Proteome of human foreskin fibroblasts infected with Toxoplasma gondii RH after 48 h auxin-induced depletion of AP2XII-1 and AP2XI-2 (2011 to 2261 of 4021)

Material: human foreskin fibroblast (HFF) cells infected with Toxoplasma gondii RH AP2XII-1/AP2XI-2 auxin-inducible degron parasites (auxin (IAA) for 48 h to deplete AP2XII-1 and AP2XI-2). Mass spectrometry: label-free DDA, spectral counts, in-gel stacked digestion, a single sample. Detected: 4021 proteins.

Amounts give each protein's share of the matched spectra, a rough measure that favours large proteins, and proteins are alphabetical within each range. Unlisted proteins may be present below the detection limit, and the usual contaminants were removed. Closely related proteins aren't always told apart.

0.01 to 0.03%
symbol	protein id	description	matched species
A0A0F7VE17	A0A0F7VE17	Thioredoxin-like protein	Toxoplasma gondii
ABHD10	Q9NUJ1	Palmitoyl-protein thioesterase ABHD10, mitochondrial	Homo sapiens
ACADM	P11310	Medium-chain specific acyl-CoA dehydrogenase, mitochondrial	Homo sapiens
AIMP1	Q12904	Aminoacyl tRNA synthase complex-interacting multifunctional protein 1	Homo sapiens
AK3	Q9UIJ7	GTP:AMP phosphotransferase AK3, mitochondrial	Homo sapiens
ALDH9A1	P49189	4-trimethylaminobutyraldehyde dehydrogenase	Homo sapiens
API5	Q9BZZ5	Apoptosis inhibitor 5	Homo sapiens
ARL1	P40616	ADP-ribosylation factor-like protein 1	Homo sapiens
ASAH1	Q13510	Acid ceramidase	Homo sapiens
ATP13A1	Q9HD20	Endoplasmic reticulum transmembrane helix translocase	Homo sapiens
ATP6V0D1	P61421	V-type proton ATPase subunit d 1	Homo sapiens
BN1205_000373	A0A0F7VBQ2	SAG-related sequence SRS59B	Toxoplasma gondii
BN1205_001350	B6KHN4	tRNA (Uracil-5-)-methyltransferase	Toxoplasma gondii
BN1205_002190	A0A0F7V846	NAD(P)H-hydrate epimerase	Toxoplasma gondii
BN1205_002380	B6KHF9	TPR domain-containing protein	Toxoplasma gondii
BN1205_002890	A0A0F7VFA1	Actin-like protein 3b, putative	Toxoplasma gondii
BN1205_003760	A0A125YVV7	Uncharacterized protein	Toxoplasma gondii
BN1205_004700	A0A0F7V752	Uncharacterized protein	Toxoplasma gondii
BN1205_005250	B6KGT8	Dynamitin	Toxoplasma gondii
BN1205_005490	A0A125YJ12	Surp module domain-containing protein	Toxoplasma gondii
BN1205_006380	A0A0F7VAG5	Dipeptidyl peptidase IV domain-containing protein	Toxoplasma gondii
BN1205_006910	V4ZJW8	non-specific serine/threonine protein kinase	Toxoplasma gondii
BN1205_006990	B9QCF8	Transmembrane protein	Toxoplasma gondii
BN1205_007050	B6KTZ2	Uncharacterized protein	Toxoplasma gondii
BN1205_007100	B6KTY7	Protease inhibitor PI1	Toxoplasma gondii
BN1205_007110	A0A125YPD7	Putative transmembrane protein	Toxoplasma gondii
BN1205_007640	V4Z337	Apical membrane antigen 1 domain-containing protein	Toxoplasma gondii
BN1205_008820	A0A125YWJ9	Putative replication factor C subunit 4	Toxoplasma gondii
BN1205_010855	V4YNC8	CBF/Mak21 family protein	Toxoplasma gondii
BN1205_011200	B9PV46	DNA sliding clamp PCNA	Toxoplasma gondii
BN1205_011530	A0A0F7UVJ8	Rab 11b, putative	Toxoplasma gondii
BN1205_011690	B9QIG7	peptidylprolyl isomerase	Toxoplasma gondii
BN1205_013630	A0A125YFJ3	WD domain, G-beta repeat-containing protein	Toxoplasma gondii
BN1205_017800	A0A125YHC7	Ubiquitin fusion degradation domain-containing protein	Toxoplasma gondii
BN1205_017840	B9PHW7	Peptidyl-prolyl cis-trans isomerase	Toxoplasma gondii
BN1205_018340	B9PI32	Sec1 family protein	Toxoplasma gondii
BN1205_020000	B9PIE2	Protoporphyrinogen oxidase	Toxoplasma gondii
BN1205_020170	A0A125YIS6	Putative eukaryotic initiation factor-2B, epsilon subunit	Toxoplasma gondii
BN1205_024500	B9PGY7	60S ribosomal protein L38	Toxoplasma gondii
BN1205_024900	A0A0F7V1Z0	phosphatidate phosphatase	Toxoplasma gondii
BN1205_025580	B9PHK3	p25-alpha domain-containing protein	Toxoplasma gondii
BN1205_025980	B9PHT2	Cytochrome c, putative	Toxoplasma gondii
BN1205_026290	B9PHV0	Putative small nuclear ribonucleoprotein polypeptide A	Toxoplasma gondii
BN1205_030960	B9PZM9	ATPTG10-like domain-containing protein	Toxoplasma gondii
BN1205_031280	V4Z6Z0	Uncharacterized protein	Toxoplasma gondii
BN1205_031550	A0A0F7V8D9	Hexose transporter 1	Toxoplasma gondii
BN1205_031680	B9QND0	ENTH domain-containing protein	Toxoplasma gondii
BN1205_033140	B9PS61	Peptidyl-prolyl cis-trans isomerase	Toxoplasma gondii
BN1205_033970	B9PSF0	Nuclear factor NF2	Toxoplasma gondii
BN1205_038270	B9Q0L1	Peptidase C78 domain-containing protein	Toxoplasma gondii
BN1205_039880	B6KP57	Protein phosphatase 2C domain-containing protein	Toxoplasma gondii
BN1205_043360	B9Q006	Putative transmembrane protein	Toxoplasma gondii
BN1205_043700	B6KIE3	Outer membrane, OMP85 family protein	Toxoplasma gondii
BN1205_044460	B9QFB6	PGAP1 family protein	Toxoplasma gondii
BN1205_044690	B9PUW8	Microneme protein MIC11	Toxoplasma gondii
BN1205_045220	B9QFH2	Rhoptry protein ROP12	Toxoplasma gondii
BN1205_045625	V5BCF9	Putative proteophosphoglycan 5, related protein	Toxoplasma gondii
BN1205_046030	B9QFN3	CRAL/TRIO domain-containing protein	Toxoplasma gondii
BN1205_046950	B9PUL4	GAPM1a	Toxoplasma gondii
BN1205_047150	B9QFY1	Inosine triphosphate pyrophosphatase	Toxoplasma gondii
BN1205_048040	V4YXR3	Uncharacterized protein	Toxoplasma gondii
BN1205_049050	A0A125YMP6	PCI domain-containing protein	Toxoplasma gondii
BN1205_049480	V4ZCY1	Ubiquitin carboxyl-terminal hydrolase, putative	Toxoplasma gondii
BN1205_049910	B9Q0N4	Uncharacterized protein	Toxoplasma gondii
BN1205_052170	B9PYL7	Cell cycle regulator protein	Toxoplasma gondii
BN1205_052350	B9QH98	Uncharacterized protein	Toxoplasma gondii
BN1205_053490	B9QHI0	Inositol-1-monophosphatase	Toxoplasma gondii
BN1205_054720	A0A0F7UUJ2	Rhoptry neck protein RON6	Toxoplasma gondii
BN1205_056050	A0A0F7UQ96	MBOAT domain-containing protein	Toxoplasma gondii
BN1205_056710	V4YQ01	non-specific serine/threonine protein kinase	Toxoplasma gondii
BN1205_058970	A0A0F7UUN0	(3R)-hydroxymyristoyl ACP dehydrase, putative	Toxoplasma gondii
BN1205_059040	B9QQK8	SRS12A	Toxoplasma gondii
BN1205_059725	A0A125YGJ1	Putative Myb-like DNA-binding domain protein	Toxoplasma gondii
BN1205_059770	B9Q7A8	Aminomethyltransferase, mitochondrial, putative	Toxoplasma gondii
BN1205_060055	V4ZAT8	Uncharacterized protein	Toxoplasma gondii
BN1205_061760	B6KM84	deoxyhypusine synthase	Toxoplasma gondii
BN1205_062550	B9Q6Q4	Uncharacterized protein	Toxoplasma gondii
BN1205_064410	A0A0F7V2K0	RNA binding protein, putative	Toxoplasma gondii
BN1205_066140	B9PMC6	Putative transmembrane protein	Toxoplasma gondii
BN1205_066240	B9PMD7	DNA-directed RNA polymerase subunit	Toxoplasma gondii
BN1205_066950	V4ZJM0	Acyl transferase domain-containing protein	Toxoplasma gondii
BN1205_068460	V4ZKH4	Hydrolase, NUDIX family protein	Toxoplasma gondii
BN1205_069240	B9Q8H2	p21-carboxy-terminal region-binding protein	Toxoplasma gondii
BN1205_069700	B9Q3H1	Uncharacterized protein	Toxoplasma gondii
BN1205_070320	B9PQP5	NADPH--hemoprotein reductase	Toxoplasma gondii
BN1205_070500	V4Z8X8	Cleavage and polyadenylation specificity factor subunit 2	Toxoplasma gondii
BN1205_070580	B9PQM0	Multi-pass transmembrane protein	Toxoplasma gondii
BN1205_071960	V4ZDB7	poly(ADP-ribose) glycohydrolase	Toxoplasma gondii
BN1205_071990	A0A0F7UVV5	non-specific serine/threonine protein kinase	Toxoplasma gondii
BN1205_072420	B9QAS6	4-hydroxy-3-methylbut-2-en-1-yl diphosphate synthase	Toxoplasma gondii
BN1205_072700	B9QAT4	Kelch motif domain-containing protein	Toxoplasma gondii
BN1205_072750	B9QAT9	TPR domain-containing protein	Toxoplasma gondii
BN1205_072800	V4Z9F7	Rhoptry kinase family protein ROP39	Toxoplasma gondii
BN1205_072970	A0A0F7V2C0	Rhoptry neck protein RON10	Toxoplasma gondii
BN1205_073500	B9QB13	DNA mismatch repair protein, putative	Toxoplasma gondii
BN1205_074410	B9QB84	carbonic anhydrase	Toxoplasma gondii
BN1205_075000	A0A125YS47	40S ribosomal protein S21	Toxoplasma gondii
BN1205_077410	B9PLF1	TB2/DP1, HVA22 family protein	Toxoplasma gondii
BN1205_078160	A0A0F7V030	Endoplasmic reticulum retention receptor	Toxoplasma gondii
BN1205_081520	A0A0F7V3C6	HEAT repeat-containing protein	Toxoplasma gondii
BN1205_082980	V4Z0C7	Hook protein	Toxoplasma gondii
BN1205_084150	B9PTG1	WD40 repeat-containing protein SMU1	Toxoplasma gondii
BN1205_086490	V4YZN6	Nucleolar protein 9	Toxoplasma gondii
BN1205_087270	B9QPW3	RecQ-mediated genome instability protein 1	Toxoplasma gondii
BN1205_088560	B9QPL6	Protein phosphatase 2C, putative	Toxoplasma gondii
BN1205_090280	A0A0F7UTR5	Uncharacterized protein	Toxoplasma gondii
BN1205_090430	B9PPK8	1-acyl-sn-glycerol-3-phosphate acyltransferase,putative	Toxoplasma gondii
BN1205_092000	B6KGJ8	WD domain, G-beta repeat-containing protein	Toxoplasma gondii
BN1205_094400	B6KAA0	Calnexin, putative	Toxoplasma gondii
BN1205_094550	A0A0F7V9B5	Cytochrome c oxidase polypeptide II	Toxoplasma gondii
BN1205_096360	B6K8S4	WD domain, G-beta repeat-containing protein	Toxoplasma gondii
BN1205_099140	A0A125YUK5	CBF/Mak21 family protein	Toxoplasma gondii
BN1205_101020	A0A125YV32	Integral membrane protein, DUF56 family protein,putative	Toxoplasma gondii
BN1205_103160	B6KFU8	Putative transmembrane protein	Toxoplasma gondii
BN1205_104190	B9QJQ8	Coatomer epsilon subunit protein	Toxoplasma gondii
BN1205_104230	A0A0F7USU4	Adenosine transporter	Toxoplasma gondii
BN1205_106660	B6KR46	Acylglycerol lipase, putative	Toxoplasma gondii
BN1205_107750	B6KRB8	DNA-directed RNA polymerase subunit	Toxoplasma gondii
CAB39	Q9Y376	Calcium-binding protein 39	Homo sapiens
CAPZA2	P47755	F-actin-capping protein subunit alpha-2	Homo sapiens
CASK	O14936	Peripheral plasma membrane protein CASK	Homo sapiens
CD44	P16070	CD44 antigen	Homo sapiens
CKB	P12277	Creatine kinase B-type	Homo sapiens
CNDP2	Q96KP4	Cytosolic non-specific dipeptidase	Homo sapiens
COPZ1	P61923	Coatomer subunit zeta-1	Homo sapiens
CPQ	Q9Y646	Carboxypeptidase Q	Homo sapiens
CSDE1	O75534	Cold shock domain-containing protein E1	Homo sapiens
DDRGK1	Q96HY6	DDRGK domain-containing protein 1	Homo sapiens
DDX3X	O00571	ATP-dependent RNA helicase DDX3X	Homo sapiens
DHRS3	O75911	Short-chain dehydrogenase/reductase 3	Homo sapiens
DHRS7	Q9Y394	Dehydrogenase/reductase SDR family member 7	Homo sapiens
DNAJB11	Q9UBS4	DnaJ homolog subfamily B member 11	Homo sapiens
DOCK7	Q96N67	Dedicator of cytokinesis protein 7	Homo sapiens
DYNC1LI1	Q9Y6G9	Cytoplasmic dynein 1 light intermediate chain 1	Homo sapiens
DYNC1LI2	O43237	Cytoplasmic dynein 1 light intermediate chain 2	Homo sapiens
ERGIC1	Q969X5	Endoplasmic reticulum-Golgi intermediate compartment protein 1	Homo sapiens
FAM120A	Q9NZB2	Constitutive coactivator of PPAR-gamma-like protein 1	Homo sapiens
FKBP2	P26885	Peptidyl-prolyl cis-trans isomerase FKBP2	Homo sapiens
FLOT2	Q14254	Flotillin-2	Homo sapiens
FNDC3B	Q53EP0	Fibronectin type III domain-containing protein 3B	Homo sapiens
FUBP1	Q96AE4	Far upstream element-binding protein 1	Homo sapiens
FUS	P35637	RNA-binding protein FUS	Homo sapiens
FXR1	P51114	RNA-binding protein FXR1	Homo sapiens
GOLT1B	Q9Y3E0	Vesicle transport protein GOT1B	Homo sapiens
GORASP2	Q9H8Y8	Golgi reassembly-stacking protein 2	Homo sapiens
H1-4	P10412	Histone H1.4	Homo sapiens
HMOX2	P30519	Heme oxygenase 2	Homo sapiens
HSPG2	P98160	Basement membrane-specific heparan sulfate proteoglycan core protein	Homo sapiens
KHDRBS1	Q07666	KH domain-containing, RNA-binding, signal transduction-associated protein 1	Homo sapiens
LASP1	Q14847	LIM and SH3 domain protein 1	Homo sapiens
MAGOHB	Q96A72	Protein mago nashi homolog 2	Homo sapiens
MANF	P55145	Mesencephalic astrocyte-derived neurotrophic factor	Homo sapiens
MAPRE1	Q15691	Microtubule-associated protein RP/EB family member 1	Homo sapiens
MAT2A	P31153	S-adenosylmethionine synthase isoform type-2	Homo sapiens
MMP3	P08254	Stromelysin-1	Homo sapiens
MRPS27	Q92552	Small ribosomal subunit protein mS27	Homo sapiens
NES	P48681	Nestin	Homo sapiens
NPLOC4	Q8TAT6	Nuclear protein localization protein 4 homolog	Homo sapiens
NUP98	P52948	Nuclear pore complex protein Nup98-Nup96	Homo sapiens
P3H1	Q32P28	Prolyl 3-hydroxylase 1	Homo sapiens
PDS5B	Q9NTI5	Sister chromatid cohesion protein PDS5 homolog B	Homo sapiens
PEA15	Q15121	Astrocytic phosphoprotein PEA-15	Homo sapiens
PEPD	P12955	Xaa-Pro dipeptidase	Homo sapiens
PSMD5	Q16401	26S proteasome non-ATPase regulatory subunit 5	Homo sapiens
PSMD8	P48556	26S proteasome non-ATPase regulatory subunit 8	Homo sapiens
PTCD3	Q96EY7	Small ribosomal subunit protein mS39	Homo sapiens
RAB10	P61026	Ras-related protein Rab-10	Homo sapiens
RAB6A	P20340	Ras-related protein Rab-6A	Homo sapiens
RO60	P10155	RNA-binding protein RO60	Homo sapiens
RPL14	P50914	Large ribosomal subunit protein eL14	Homo sapiens
RPL18	Q07020	Large ribosomal subunit protein eL18	Homo sapiens
RPL18A	Q02543	Large ribosomal subunit protein eL20	Homo sapiens
RPL22	P35268	Large ribosomal subunit protein eL22	Homo sapiens
RPS5	P46782	Small ribosomal subunit protein uS7	Homo sapiens
SAE1	Q9UBE0	SUMO-activating enzyme subunit 1	Homo sapiens
SCFD2	Q8WU76	Sec1 family domain-containing protein 2	Homo sapiens
SCP2	P22307	Sterol carrier protein 2	Homo sapiens
SCRN1	Q12765	Secernin-1	Homo sapiens
SEC13	P55735	Protein SEC13 homolog	Homo sapiens
SGSH	P51688	N-sulphoglucosamine sulphohydrolase	Homo sapiens
SLC44A1	Q8WWI5	Choline transporter-like protein 1	Homo sapiens
SNTB2	Q13425	Beta-2-syntrophin	Homo sapiens
SOAT1	P35610	Sterol O-acyltransferase 1	Homo sapiens
SPTLC1	O15269	Serine palmitoyltransferase 1	Homo sapiens
SRP72	O76094	Signal recognition particle subunit SRP72	Homo sapiens
STK24	Q9Y6E0	Serine/threonine-protein kinase 24	Homo sapiens
SUCLG2	Q96I99	Succinate--CoA ligase [GDP-forming] subunit beta, mitochondrial	Homo sapiens
TGVEG_213072	V4YR46	Sec1 family protein	Toxoplasma gondii
TGVEG_213910	V4ZEL4	Transmembrane protein	Toxoplasma gondii
TGVEG_220500	A0A125YH88	UBX domain-containing protein	Toxoplasma gondii
TGVEG_222020	V4ZCI3	Phosphoglycerate kinase	Toxoplasma gondii
TGVEG_225850	B9Q7W2	Peptidase, M28 family protein	Toxoplasma gondii
TGVEG_233010	V4Z6R8	Mitogen-activated protein kinase	Toxoplasma gondii
TGVEG_236070	V4YRT0	Pyrroline-5-carboxylate reductase	Toxoplasma gondii
TGVEG_253420	V4ZDB0	PQ loop repeat-containing protein	Toxoplasma gondii
TGVEG_265010	V4ZIH5	Glutamate 5-kinase domain-containing protein	Toxoplasma gondii
TGVEG_265110	V4ZN47	Ribosome biogenesis protein	Toxoplasma gondii
TGVEG_285230	B9PT26	PRP38 family protein	Toxoplasma gondii
TGVEG_290340	A0A125YSE0	HEAT repeat-containing protein	Toxoplasma gondii
TGVEG_290730	V4ZP12	CS domain-containing protein	Toxoplasma gondii
TGVEG_291350	A0A125YIG7	Uncharacterized protein	Toxoplasma gondii
TGVEG_295650	A0A125YFC6	Uncharacterized protein	Toxoplasma gondii
TGVEG_300350	A0A125YJ19	Cysteine desulfurase/selenocysteine lyase family PLP dependent transferase superfamily protein	Toxoplasma gondii
TGVEG_308580	B6K9X1	Lon protease homolog	Toxoplasma gondii
TGVEG_315530	A0A125YV11	TGF beta receptor associated-like protein	Toxoplasma gondii
TGVEG_316130	A0A125YZJ7	Transmembrane protein	Toxoplasma gondii
TGVEG_320740	A0A125YW86	Transmembrane protein	Toxoplasma gondii
TIMM44	O43615	Mitochondrial import inner membrane translocase subunit TIM44	Homo sapiens
TIMP1	P01033	Metalloproteinase inhibitor 1	Homo sapiens
TM9SF4	Q92544	Transmembrane 9 superfamily member 4	Homo sapiens
TMTC3	Q6ZXV5	Protein O-mannosyl-transferase TMTC3	Homo sapiens
TNS1	Q9HBL0	Tensin-1	Homo sapiens
TOMM70	O94826	Mitochondrial import receptor subunit TOM70	Homo sapiens
TOP2A	P11388	DNA topoisomerase 2-alpha	Homo sapiens
TRAM1	Q15629	Translocating chain-associated membrane protein 1	Homo sapiens
TUBB2A	Q13885	Tubulin beta-2A chain	Homo sapiens
TXN	P10599	Thioredoxin	Homo sapiens
UBAP2L	Q14157	Ubiquitin-associated protein 2-like	Homo sapiens
UQCRFS1	P47985	Cytochrome b-c1 complex subunit Rieske, mitochondrial	Homo sapiens
VDAC3	Q9Y277	Non-selective voltage-gated ion channel VDAC3	Homo sapiens
XRN2	Q9H0D6	5'-3' exoribonuclease 2	Homo sapiens
YWHAH	Q04917	14-3-3 protein eta	Homo sapiens

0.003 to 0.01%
gene name	accession	protein name	organism
A0A0F7V4G8	A0A0F7V4G8	Glutaredoxin, putative	Toxoplasma gondii
BAG2	O95816	BAG family molecular chaperone regulator 2	Homo sapiens
BN1205_002100	B6KHI3	Putative ARM repeat protein	Toxoplasma gondii
BN1205_002350	B9PR67	Putative transmembrane protein	Toxoplasma gondii
BN1205_003390	B6KH63	60S ribosomal protein L26, putative	Toxoplasma gondii
BN1205_004130	A0A0F7V7C1	Ribulose-phosphate 3-epimerase	Toxoplasma gondii
BN1205_011930	V4YNK5	Gamma-soluble NSF attachment protein	Toxoplasma gondii
BN1205_017140	V5BMG0	phosphatidylserine decarboxylase	Toxoplasma gondii
BN1205_022920	A0A125YLI4	Protein LSM12 homolog	Toxoplasma gondii
BN1205_023850	B6KJP0	Oxidoreductase, short chain dehydrogenase/reductase family protein	Toxoplasma gondii
BN1205_038120	B9Q0J5	Putative transmembrane protein	Toxoplasma gondii
BN1205_042170	V5AXL6	Tyrosine kinase-like (TKL) protein	Toxoplasma gondii
BN1205_046600	B9PUI7	Uncharacterized protein	Toxoplasma gondii
BN1205_053620	B9PYZ6	Glycolipid transfer protein GLTP	Toxoplasma gondii
BN1205_053880	B9Q161	Duplicated carbonic anhydrase	Toxoplasma gondii
BN1205_089830	B6KFK7	Phosphodiesterase	Toxoplasma gondii
BN1205_094540	A0A0F7V4D1	Rab6	Toxoplasma gondii
BN1205_094570	B9PJR5	Ribosomal protein L22, putative	Toxoplasma gondii
BN1205_096370	A0A0F7V8G6	Rhoptry protein ROP13	Toxoplasma gondii
DDX18	Q9NVP1	ATP-dependent RNA helicase DDX18	Homo sapiens
ELOVL5	Q9NYP7	Very long chain fatty acid elongase 5	Homo sapiens
FAM3C	Q92520	Protein FAM3C	Homo sapiens
GSPT1	P15170	Eukaryotic peptide chain release factor GTP-binding subunit ERF3A	Homo sapiens
H1-5	P16401	Histone H1.5	Homo sapiens
LRPAP1	P30533	Alpha-2-macroglobulin receptor-associated protein	Homo sapiens
NAP1L1	P55209	Nucleosome assembly protein 1-like 1	Homo sapiens
PRPF31	Q8WWY3	U4/U6 small nuclear ribonucleoprotein Prp31	Homo sapiens
TGVEG_209450	A0A125YUY2	Oxidation resistance protein 1	Toxoplasma gondii
TGVEG_257490	A0A125YJT7	Prefoldin subunit superfamily protein	Toxoplasma gondii